Uncharacterized protein (SH3KBP1), Gallus gallus

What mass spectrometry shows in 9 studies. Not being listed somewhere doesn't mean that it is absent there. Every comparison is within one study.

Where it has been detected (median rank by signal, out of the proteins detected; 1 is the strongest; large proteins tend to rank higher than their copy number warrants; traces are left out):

- bursa of Fabricius (Gallus gallus with Reticuloendotheliosis virus) | rank 380 of 5600 (1 study)
- breast muscle | rank 810 of 1300 (1 study)
- DT40 cells | rank 2100 of 5100 (2 studies, 2100 to 2200)
- midbrain | rank 2400 of 5800 (1 study)
- brain | rank 3300 of 6300 (1 study)
- chondrogenic micromass culture | rank 3500 of 5900 (1 study)
- liver | rank 3700 of 5300 (1 study)

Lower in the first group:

- chondrogenic micromass cultures from chicken embryonic limb bud chondroprogenitor cells | day 6 vs day 1 of chondrogenic culture | 1.6x (n=3)

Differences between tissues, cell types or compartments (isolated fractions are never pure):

- Gallus gallus embryo cells | migrasomes (collagen) vs cell body | 1.4x lower (n=3)
- Gallus gallus embryo cells | migrasomes (trypsin) vs cell body | 1.6x lower (n=2)